RPL37B (Large ribosomal subunit protein eL37B), Saccharomyces cerevisiae

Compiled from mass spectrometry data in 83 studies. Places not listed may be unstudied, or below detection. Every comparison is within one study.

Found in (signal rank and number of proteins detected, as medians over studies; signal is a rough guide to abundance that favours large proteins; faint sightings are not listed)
cultured cells; #720 of 3000 (68 studies, middle half 300 to 1200)
meiotic cells; #1000 of 2600 (1 study)

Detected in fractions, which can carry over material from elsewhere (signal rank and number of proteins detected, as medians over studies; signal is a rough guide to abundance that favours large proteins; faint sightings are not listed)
cultured cells, 78,000 g pellet; #120 of 2800 (1 study)
cultured cells, 24,000 g pellet; #200 of 3400 (1 study)
cultured cells, nucleus; #230 of 3300 (1 study)
cultured cells, cytosol; #260 of 2600 (1 study)
cultured cells, 12,000 g pellet; #320 of 3600 (1 study)
cultured cells, carbonate-washed membranes; #350 of 2900 (1 study)
cultured cells, 6,000 g pellet; #440 of 4000 (1 study)
cultured cells, 1,000 g pellet; #470 of 3900 (1 study)
cultured cells, chromatin; #590 of 4300 (2 studies, 480 to 700)
cultured cells, crude membranes; #560 of 3500 (1 study)
cultured cells, 3,000 g pellet; #600 of 3900 (1 study)

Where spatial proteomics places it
ribosome; yeast cells

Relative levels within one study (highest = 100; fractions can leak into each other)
fractions of cultured cells: carbonate-washed membranes 100, crude membranes 64, whole 24, ER membranes, Rtn1 immunoisolation 20
fractions of cultured cells: 100 kDa filter retentate 100, 50 kDa filter retentate 1
fractions of cultured cells: 78,000 g pellet 100, 24,000 g pellet 35, cytosol 29, 12,000 g pellet 19, down to 3,000 g pellet 14

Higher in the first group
Saccharomyces cerevisiae cells; 42 °C for 60 min vs 25 °C, wild type: 6.2× (n=3)
sucrose gradient fractions of formaldehyde-crosslinked cytoplasmic extracts from Saccharomyces cerevisiae BY4741 cells; 10 mM 3-AT (15 min) vs untreated, monosome fraction: 33× (n=4)

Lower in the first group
Saccharomyces cerevisiae chemostat cultures at dilution rate 0.2 per hour; nitrogen limitation (C/N 30) vs carbon limitation: 1.7× (n=2)
Saccharomyces cerevisiae chemostat cultures at dilution rate 0.2 per hour; nitrogen limitation (C/N 50) vs carbon limitation: 2.4× (n=2)
diploid SK1 budding yeast cells; 10 h vs 0 h in sporulation medium: 1.6× (n=3)
Saccharomyces cerevisiae BY4741 cells grown in YPD; 41°C for 4 h vs 25°C, in wild-type: 1.9× (n=3)
whole-cell homogenate of Saccharomyces cerevisiae (strain SSY122) cells grown in SCD medium; 8 mM DTT (2 h) vs untreated: 2.1× (n=3)
whole-cell homogenate of Saccharomyces cerevisiae (strain SSY122) cells grown in SCD medium; 2 ug/ml tunicamycin (3 h) vs untreated: 1.6× (n=3)
Saccharomyces cerevisiae cells; ethanol vs glucose as carbon source, wild type: 2.6× (n=4)

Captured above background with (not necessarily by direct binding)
anti-myc immunoprecipitates from Saccharomyces cerevisiae cells; Nhp2-myc pull-down vs control pull-down: quantified only in Nhp2-myc IP (n=3)
anti-c-Myc pull-downs from Saccharomyces cerevisiae cells treated with cycloheximide; Stm1 pull-down vs GFP control pull-down: 40× (n=3)
anti-c-Myc pull-downs from Saccharomyces cerevisiae cells treated with cycloheximide; Stm1 deltaIDR pull-down vs GFP control pull-down: 29× (n=3)
GFP-Trap pull-downs from baker's yeast cells; Pwp2-GFP pull-down vs GFP alone, both with empty vector: quantified only in Pwp2 ev (n=4)
GFP-Trap pull-downs from baker's yeast cells; Utp18-GFP pull-down vs GFP alone, both with empty vector: quantified only in Utp18 ev (n=4)
anti-FLAG pull-downs from Saccharomyces cerevisiae cells; FLAG-tagged Jlp2 pull-down vs HA-tagged Jlp2 control: 8.6× (n=4)
streptavidin pull-downs from biotin-labelled Saccharomyces cerevisiae cells treated with rapamycin (200 ng/ml, 30 min); TurboID-V5-Rts3 vs TurboID-V5-Envy: 4.2× (n=3)

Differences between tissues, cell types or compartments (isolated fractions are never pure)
Saccharomyces cerevisiae cells expressing Elo3 bait grown in SCD complete medium; Elo3-isolated ER membranes vs whole cell lysate: 2.3× lower (n=3)
Saccharomyces cerevisiae cells expressing Rtn1 bait grown in SCD complete medium; Rtn1-isolated ER membranes vs whole cell lysate: 1.7× lower (n=3)

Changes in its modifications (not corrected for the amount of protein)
S41 phosphorylation (P51402): Saccharomyces cerevisiae wild-type cells grown in synthetic dextrose complete medium; nitrogen starvation vs exponential growth, wild type: 1.8× higher (n=6)
T5 phosphorylation (P51402): W303 Saccharomyces cerevisiae cells synchronized in G1 with alpha factor and released; nocodazole mitotic arrest (90 min) vs early S-phase (30 min) after release from G1: 1.5× higher (n=3)